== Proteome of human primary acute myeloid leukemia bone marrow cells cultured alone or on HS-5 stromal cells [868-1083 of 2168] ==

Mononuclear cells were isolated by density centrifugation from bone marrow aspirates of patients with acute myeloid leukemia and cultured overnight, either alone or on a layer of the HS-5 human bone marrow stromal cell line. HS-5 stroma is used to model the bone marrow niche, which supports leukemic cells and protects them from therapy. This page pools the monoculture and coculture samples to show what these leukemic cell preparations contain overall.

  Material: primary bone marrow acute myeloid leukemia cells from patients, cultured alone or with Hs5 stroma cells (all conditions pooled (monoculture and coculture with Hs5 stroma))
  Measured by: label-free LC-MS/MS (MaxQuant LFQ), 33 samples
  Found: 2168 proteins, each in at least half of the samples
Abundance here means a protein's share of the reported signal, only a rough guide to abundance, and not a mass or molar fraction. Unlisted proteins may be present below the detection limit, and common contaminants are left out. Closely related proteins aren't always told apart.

Eukaryotic translation initiation factor 3 subunit M (EIF3M): 0.015%; AH receptor-interacting protein (AIP): 0.015%, seen in 31 of 33; ADP/ATP translocase 3 (SLC25A6): 0.015%, seen in 28 of 33; E3 ubiquitin-protein ligase HUWE1 (HUWE1): 0.015%, seen in 32 of 33; PC4 and SFRS1-interacting protein (PSIP1): 0.015%, seen in 30 of 33; Gamma-interferon-inducible protein 16 (IFI16): 0.014%, seen in 30 of 33; H/ACA ribonucleoprotein complex subunit DKC1 (DKC1): 0.014%, seen in 31 of 33; Dihydropteridine reductase (QDPR): 0.014%, seen in 31 of 33; Small ribosomal subunit protein eS24 (RPS24): 0.014%, seen in 28 of 33; Tyrosine-protein kinase SYK (SYK): 0.014%, seen in 28 of 33; Nicotinate phosphoribosyltransferase (NAPRT): 0.014%, seen in 30 of 33; Enoyl-CoA delta isomerase 1, mitochondrial (ECI1): 0.014%, seen in 32 of 33; Succinate dehydrogenase [ubiquinone] iron-sulfur subunit, mitochondrial (SDHB): 0.014%; Regulator of chromosome condensation (RCC1): 0.014%, seen in 30 of 33; Serpin B8 (SERPINB8): 0.014%, seen in 31 of 33; Double-strand break repair protein MRE11 (MRE11): 0.014%, seen in 30 of 33; RNA-binding protein 12 (RBM12): 0.014%, seen in 31 of 33; Caprin-1 (CAPRIN1): 0.014%, seen in 30 of 33; Progranulin (GRN): 0.014%, seen in 31 of 33; Putative hydrolase DDAH2 (DDAH2): 0.014%, seen in 30 of 33; S-methyl-5'-thioadenosine phosphorylase (MTAP): 0.014%, seen in 30 of 33; Treacle protein (TCOF1): 0.014%, seen in 32 of 33; Methionine--tRNA ligase, cytoplasmic (MARS1): 0.014%; Stomatin (STOM): 0.014%; Caspase-1 (CASP1): 0.014%, seen in 31 of 33; Protein canopy homolog 3 (CNPY3): 0.014%, seen in 31 of 33.
Cytochrome c oxidase subunit 6B1 (COX6B1): 0.014%, seen in 31 of 33; Eukaryotic translation elongation factor 1 epsilon-1 (EEF1E1): 0.014%, seen in 29 of 33; Ubiquitin-like modifier-activating enzyme 6 (UBA6): 0.014%, seen in 32 of 33; SUMO-conjugating enzyme UBC9 (UBE2I): 0.014%, seen in 30 of 33; Protein canopy homolog 2 (CNPY2): 0.014%, seen in 32 of 33; Mitochondrial 2-oxoglutarate/malate carrier protein (SLC25A11): 0.014%, seen in 30 of 33; Glycerol-3-phosphate dehydrogenase, mitochondrial (GPD2): 0.014%, seen in 32 of 33; Casein kinase II subunit alpha (CSNK2A1/CSNK2A3): 0.014%, seen in 31 of 33; Dynamin-like GTPase OPA1, mitochondrial (OPA1): 0.014%, seen in 31 of 33; Stalled ribosome sensor GCN1 (GCN1): 0.014%, seen in 32 of 33; Transcription factor A, mitochondrial (TFAM): 0.014%, seen in 30 of 33; F-actin-capping protein subunit alpha-2 (CAPZA2): 0.014%, seen in 31 of 33; Asparagine--tRNA ligase, cytoplasmic (NARS1): 0.014%; Beta-adrenergic receptor kinase 1 (GRK2): 0.014%, seen in 32 of 33; Sorting nexin-1 (SNX1): 0.014%, seen in 32 of 33; Serine--tRNA ligase, cytoplasmic (SARS1): 0.013%; Pyridoxal phosphate homeostasis protein (PLPBP): 0.013%, seen in 29 of 33; Calpain-2 catalytic subunit (CAPN2): 0.013%, seen in 31 of 33; Protein CDV3 homolog (CDV3): 0.013%, seen in 27 of 33; Ribonucleoprotein PTB-binding 1 (RAVER1): 0.013%, seen in 32 of 33; Cytoplasmic aconitate hydratase (ACO1): 0.013%, seen in 31 of 33; Mitogen-activated protein kinase 1 (MAPK1): 0.013%, seen in 31 of 33; SH3 domain-binding protein 1 (SH3BP1): 0.013%; Tubulin beta-6 chain (TUBB6): 0.013%, seen in 31 of 33; CTP synthase 1 (CTPS1): 0.013%, seen in 30 of 33; Erlin-1 (ERLIN1): 0.013%, seen in 32 of 33.
Methylcrotonoyl-CoA carboxylase beta chain, mitochondrial (MCCC2): 0.013%, seen in 31 of 33; Quinone oxidoreductase (CRYZ): 0.013%, seen in 30 of 33; ATP-dependent RNA helicase DDX39A (DDX39A): 0.013%, seen in 30 of 33; Ribosomal L1 domain-containing protein 1 (RSL1D1): 0.013%, seen in 31 of 33; RNA cytosine C(5)-methyltransferase NSUN2 (NSUN2): 0.013%, seen in 32 of 33; Large ribosomal subunit protein eL29 (RPL29): 0.013%, seen in 22 of 33; Serine/threonine-protein kinase 4 (STK4): 0.013%, seen in 32 of 33; Splicing factor 3A subunit 2 (SF3A2): 0.013%, seen in 32 of 33; Pyridoxal kinase (PDXK): 0.013%, seen in 32 of 33; Sodium/potassium-transporting ATPase subunit alpha-1 (ATP1A1): 0.013%, seen in 27 of 33; Transferrin receptor protein 1 (TFRC): 0.013%, seen in 30 of 33; Vacuolar protein sorting-associated protein 4B (VPS4B): 0.013%, seen in 32 of 33; Switch-associated protein 70 (SWAP70): 0.013%; Formin-binding protein 1 (FNBP1): 0.013%, seen in 28 of 33; Thioredoxin domain-containing protein 12 (TXNDC12): 0.013%, seen in 31 of 33; Protein SON (SON): 0.013%, seen in 30 of 33; Pre-mRNA-processing factor 40 homolog A (PRPF40A): 0.013%, seen in 28 of 33; Peptidyl-prolyl cis-trans isomerase FKBP3 (FKBP3): 0.013%, seen in 28 of 33; Carnitine O-palmitoyltransferase 2, mitochondrial (CPT2): 0.013%, seen in 30 of 33; Eukaryotic peptide chain release factor subunit 1 (ETF1): 0.013%; Large ribosomal subunit protein bL12m (MRPL12): 0.013%, seen in 30 of 33; Protein phosphatase 1G (PPM1G): 0.012%, seen in 29 of 33; RNA-binding protein 3 (RBM3): 0.012%, seen in 24 of 33; Coiled-coil-helix-coiled-coil-helix domain-containing protein 2 (CHCHD2/CHCHD2P9): 0.012%, seen in 28 of 33; Ras-related protein Rab-14 (RAB14): 0.012%; Delta-1-pyrroline-5-carboxylate synthase (ALDH18A1): 0.012%, seen in 32 of 33.
Mitochondrial import inner membrane translocase subunit Tim13 (TIMM13): 0.012%, seen in 29 of 33; Proteasome activator complex subunit 3 (PSME3): 0.012%, seen in 29 of 33; RNA-binding protein 25 (RBM25): 0.012%, seen in 31 of 33; Luc7-like protein 3 (LUC7L3): 0.012%; Vesicle-trafficking protein SEC22b (SEC22B): 0.012%, seen in 29 of 33; Nuclear pore complex protein Nup93 (NUP93): 0.012%, seen in 32 of 33; Nucleobindin-1 (NUCB1): 0.012%, seen in 32 of 33; Acid ceramidase (ASAH1): 0.012%, seen in 29 of 33; Scaffold attachment factor B1 (SAFB): 0.012%, seen in 26 of 33; Delta(14)-sterol reductase LBR (LBR): 0.012%, seen in 21 of 33; AP-2 complex subunit beta (AP2B1): 0.012%, seen in 32 of 33; Signal transducer and activator of transcription 1-alpha/beta (STAT1): 0.012%, seen in 31 of 33; Metastasis-associated protein MTA2 (MTA2): 0.012%; PML-RARA-regulated adapter molecule 1 (PRAM1): 0.012%, seen in 26 of 33; Coatomer subunit epsilon (COPE): 0.012%, seen in 30 of 33; ADP-ribosylation factor 4 (ARF4): 0.012%, seen in 28 of 33; Serine/threonine-protein kinase OSR1 (OXSR1): 0.012%, seen in 31 of 33; Aspartate aminotransferase, cytoplasmic (GOT1): 0.012%, seen in 31 of 33; Triokinase/FMN cyclase (TKFC): 0.012%, seen in 30 of 33; Tissue factor pathway inhibitor 2 (TFPI2): 0.012%, seen in 17 of 33; Probable ATP-dependent RNA helicase DDX23 (DDX23): 0.012%, seen in 31 of 33; Lysosomal protective protein (CTSA): 0.012%, seen in 30 of 33; Tubulin alpha-4A chain (TUBA4A): 0.012%, seen in 31 of 33; Protein unc-13 homolog D (UNC13D): 0.012%, seen in 31 of 33; Mitochondrial-processing peptidase subunit beta (PMPCB): 0.012%, seen in 32 of 33; Aspartyl aminopeptidase (DNPEP): 0.012%, seen in 29 of 33.
Glycogenin-1 (GYG1): 0.012%, seen in 31 of 33; Ficolin-1 (FCN1): 0.012%, seen in 19 of 33; LRP chaperone MESD (MESD): 0.012%, seen in 31 of 33; RNA-binding protein EWS (EWSR1): 0.012%, seen in 29 of 33; U5 small nuclear ribonucleoprotein 40 kDa protein (SNRNP40): 0.012%, seen in 28 of 33; Cytochrome b-c1 complex subunit 6, mitochondrial (UQCRH): 0.012%, seen in 31 of 33; Translocon-associated protein subunit delta (SSR4): 0.012%; KH domain-containing RNA-binding protein QKI (QKI): 0.012%, seen in 32 of 33; Importin-7 (IPO7): 0.012%, seen in 32 of 33; Mitochondrial-processing peptidase subunit alpha (PMPCA): 0.012%, seen in 30 of 33; Cytoplasmic dynein 1 light intermediate chain 1 (DYNC1LI1): 0.011%, seen in 29 of 33; WD repeat-containing protein 82 (WDR82): 0.011%, seen in 28 of 33; Regulation of nuclear pre-mRNA domain-containing protein 1B (RPRD1B): 0.011%, seen in 32 of 33; Sideroflexin-1 (SFXN1): 0.011%, seen in 27 of 33; RUN and FYVE domain-containing protein 1 (RUFY1): 0.011%, seen in 30 of 33; Proteasome adapter and scaffold protein ECM29 (ECPAS): 0.011%, seen in 28 of 33; ADP-sugar pyrophosphatase (NUDT5): 0.011%, seen in 28 of 33; DNA fragmentation factor subunit alpha (DFFA): 0.011%, seen in 30 of 33; Serpin B10 (SERPINB10): 0.011%, seen in 19 of 33; Pre-mRNA-processing factor 6 (PRPF6): 0.011%, seen in 32 of 33; Dedicator of cytokinesis protein 8 (DOCK8): 0.011%, seen in 30 of 33; Mitochondrial import inner membrane translocase subunit TIM44 (TIMM44): 0.011%, seen in 29 of 33; NADH dehydrogenase [ubiquinone] 1 alpha subcomplex subunit 10, mitochondrial (NDUFA10): 0.011%, seen in 31 of 33; Cell division cycle and apoptosis regulator protein 1 (CCAR1): 0.011%, seen in 31 of 33; 1,4-alpha-glucan-branching enzyme (GBE1): 0.011%, seen in 31 of 33; Aldehyde dehydrogenase family 16 member A1 (ALDH16A1): 0.011%, seen in 31 of 33.
Galactokinase (GALK1): 0.011%, seen in 30 of 33; Calcium-binding protein 39 (CAB39): 0.011%, seen in 30 of 33; Crk-like protein (CRKL): 0.011%, seen in 29 of 33; Ribonuclease H2 subunit A (RNASEH2A): 0.011%, seen in 29 of 33; Lamina-associated polypeptide 2, isoform alpha (TMPO): 0.011%, seen in 30 of 33; Interstitial collagenase (MMP1): 0.011%, seen in 17 of 33; Ubiquitin-ribosomal protein eS31 fusion protein (RPS27A): 0.011%, seen in 29 of 33; Histone deacetylase complex subunit SAP18 (SAP18): 0.011%, seen in 30 of 33; Heme-binding protein 2 (HEBP2): 0.011%, seen in 28 of 33; Histone deacetylase 1 (HDAC1): 0.011%, seen in 31 of 33; Transmembrane emp24 domain-containing protein 9 (TMED9): 0.011%, seen in 26 of 33; Adenylosuccinate synthetase isozyme 2 (ADSS2): 0.011%, seen in 32 of 33; Proteasome subunit beta type-9 (PSMB9): 0.011%, seen in 29 of 33; Prefoldin subunit 5 (PFDN5): 0.011%, seen in 30 of 33; Rab GDP dissociation inhibitor alpha (GDI1): 0.011%, seen in 32 of 33; ATP synthase subunit epsilon-like protein, mitochondrial (ATP5F1EP2/ATP5F1E): 0.011%, seen in 20 of 33; E3 ubiquitin/ISG15 ligase TRIM25 (TRIM25): 0.011%; SWI/SNF-related matrix-associated actin-dependent regulator of chromatin subfamily A member 5 (SMARCA5): 0.011%, seen in 32 of 33; Acyl-protein thioesterase 2 (LYPLA2): 0.011%, seen in 32 of 33; E3 SUMO-protein ligase RanBP2 (RANBP2): 0.011%, seen in 32 of 33; Protein NDRG1 (NDRG1): 0.011%, seen in 31 of 33; Amyloid beta A4 precursor protein-binding family B member 1-interacting protein (APBB1IP): 0.011%, seen in 31 of 33; Large ribosomal subunit protein uL29 (RPL35): 0.011%, seen in 17 of 33; Short-chain specific acyl-CoA dehydrogenase, mitochondrial (ACADS): 0.011%, seen in 28 of 33; Nuclear factor NF-kappa-B p105 subunit (NFKB1): 0.011%, seen in 32 of 33; E3 UFM1-protein ligase 1 (UFL1): 0.011%, seen in 31 of 33.
ATP-binding cassette sub-family F member 1 (ABCF1): 0.011%, seen in 31 of 33; Cleavage and polyadenylation specificity factor subunit 7 (CPSF7): 0.011%, seen in 31 of 33; Pro-interleukin-16 (IL16): 0.011%; Biliverdin reductase A (BLVRA): 0.01%, seen in 25 of 33; DnaJ homolog subfamily C member 9 (DNAJC9): 0.01%, seen in 28 of 33; Aminoacyl tRNA synthase complex-interacting multifunctional protein 1 (AIMP1): 0.01%, seen in 29 of 33; Proteasome subunit beta type-7 (PSMB7): 0.01%, seen in 27 of 33; 5'-3' exoribonuclease 2 (XRN2): 0.01%, seen in 32 of 33; Cysteine and glycine-rich protein 1 (CSRP1): 0.01%, seen in 31 of 33; COP9 signalosome complex subunit 1 (GPS1): 0.01%, seen in 29 of 33; Gamma-glutamylcyclotransferase (GGCT): 0.01%, seen in 30 of 33; COP9 signalosome complex subunit 2 (COPS2): 0.01%, seen in 32 of 33; Protein MIX23 (MIX23): 0.01%, seen in 28 of 33; 3-hydroxyisobutyryl-CoA hydrolase, mitochondrial (HIBCH): 0.01%, seen in 28 of 33; Tyrosine-protein phosphatase non-receptor type 1 (PTPN1): 0.01%, seen in 32 of 33; UMP-CMP kinase (CMPK1): 0.01%, seen in 32 of 33; Leukosialin (SPN): 0.01%, seen in 22 of 33; CCR4-NOT transcription complex subunit 1 (CNOT1): 0.01%; Ribonuclease H2 subunit C (RNASEH2C): 0.01%, seen in 28 of 33; Sulfide:quinone oxidoreductase, mitochondrial (SQOR): 0.01%, seen in 28 of 33; Small ribosomal subunit protein eS27 (RPS27): 0.01%, seen in 31 of 33; F-box-like/WD repeat-containing protein TBL1XR1 (TBL1XR1): 0.01%, seen in 29 of 33; Thioredoxin-related transmembrane protein 1 (TMX1): 0.01%, seen in 24 of 33; Ras GTPase-activating protein-binding protein 2 (G3BP2): 0.01%, seen in 28 of 33; U1 small nuclear ribonucleoprotein A (SNRPA): 0.01%, seen in 21 of 33; Serine protease 57 (PRSS57): 0.01%, seen in 21 of 33.
28S rRNA (cytosine(4447)-C(5))-methyltransferase (NOP2): 0.01%, seen in 28 of 33; RNA-binding protein RO60 (RO60): 0.01%; NADH dehydrogenase [ubiquinone] iron-sulfur protein 2, mitochondrial (NDUFS2): 0.01%, seen in 28 of 33; Ras-related protein Rab-10 (RAB10): 0.01%; DNA-directed RNA polymerases I, II, and III subunit RPABC1 (POLR2E): 0.0099%, seen in 32 of 33; Transportin-1 (TNPO1): 0.0099%, seen in 31 of 33; Phospholipid hydroperoxide glutathione peroxidase GPX4 (GPX4): 0.0099%, seen in 27 of 33; Bridging integrator 2 (BIN2): 0.0099%, seen in 30 of 33; Testin (TES): 0.0099%, seen in 27 of 33; DCC-interacting protein 13-alpha (APPL1): 0.0098%, seen in 32 of 33; Spliceosome associated factor 3, U4/U6 recycling protein (SART3): 0.0098%, seen in 29 of 33; Integrin-linked kinase-associated serine/threonine phosphatase 2C (ILKAP): 0.0098%, seen in 30 of 33; Structural maintenance of chromosomes protein 2 (SMC2): 0.0098%, seen in 31 of 33; Kinectin (KTN1): 0.0098%, seen in 31 of 33; Histidine--tRNA ligase, cytoplasmic (HARS1): 0.0097%, seen in 30 of 33; Isocitrate dehydrogenase [NAD] subunit beta, mitochondrial (IDH3B): 0.0097%, seen in 31 of 33; Alpha-centractin (ACTR1A): 0.0097%, seen in 30 of 33; Phosphatidylinositol 3,4,5-trisphosphate 5-phosphatase 1 (INPP5D): 0.0096%, seen in 31 of 33; Caspase-3 (CASP3): 0.0096%, seen in 26 of 33; Histone H3.2 (H3C15): 0.0096%, seen in 20 of 33; CapZ-interacting protein (RCSD1): 0.0096%, seen in 30 of 33; Cyclin-dependent kinase 11B (CDK11B): 0.0096%, seen in 30 of 33; H/ACA ribonucleoprotein complex subunit 3 (NOP10): 0.0096%, seen in 26 of 33; U2 snRNP-associated SURP motif-containing protein (U2SURP): 0.0096%, seen in 30 of 33; NADH-cytochrome b5 reductase 3 (CYB5R3): 0.0096%, seen in 25 of 33; Phosphatidylinositol-3-phosphatase SAC1 (SACM1L): 0.0096%, seen in 26 of 33.
PHD finger-like domain-containing protein 5A (PHF5A): 0.0095%, seen in 32 of 33; Alkyldihydroxyacetonephosphate synthase, peroxisomal (AGPS): 0.0095%; Nuclear pore complex protein Nup98-Nup96 (NUP98): 0.0095%, seen in 31 of 33; Xaa-Pro dipeptidase (PEPD): 0.0095%, seen in 28 of 33; Apoptosis regulator BAX (BAX): 0.0095%; RNA cytidine acetyltransferase (NAT10): 0.0095%, seen in 24 of 33; Multifunctional methyltransferase subunit TRM112-like protein (TRMT112): 0.0094%, seen in 30 of 33; Proteasome subunit beta type-5 (PSMB5): 0.0094%, seen in 28 of 33.